**WD repeat-containing protein 44 (CG31035) in Drosophila melanogaster**

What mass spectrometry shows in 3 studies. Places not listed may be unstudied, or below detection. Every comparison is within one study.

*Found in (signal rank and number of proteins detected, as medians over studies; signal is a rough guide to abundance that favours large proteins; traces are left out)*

- S2R+ cells	rank 1800 of 4200 (1 study)
- prepupa	rank 3300 of 6900 (1 study)
- larva	rank 2900 of 5000 (1 study)

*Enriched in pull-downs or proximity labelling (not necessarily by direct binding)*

- streptavidin pull-downs of biotinylated proteins from Drosophila S2 cells; dSTING-MiniTurbo pull-down vs EGFP control: 16-fold (n=6)